Slow myosin heavy chain 2 (smyhc2), Danio rerio

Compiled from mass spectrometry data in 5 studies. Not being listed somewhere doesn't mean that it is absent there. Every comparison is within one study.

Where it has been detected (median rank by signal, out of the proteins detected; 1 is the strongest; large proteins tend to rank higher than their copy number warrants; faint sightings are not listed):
- larval trunk [rank 310 of 5700 (1 study)]
- larva [rank 700 of 6000 (1 study)]
- heart atrium [rank 300 of 830 (1 study)]

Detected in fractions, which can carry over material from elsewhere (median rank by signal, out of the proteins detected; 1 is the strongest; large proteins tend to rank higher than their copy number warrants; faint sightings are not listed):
- skeletal muscle, mitochondria [rank 57 of 1100 (1 study)]

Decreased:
- deyolked whole zebrafish larvae | eif2b3 knockout vs wild type | 2.2-fold (n=3)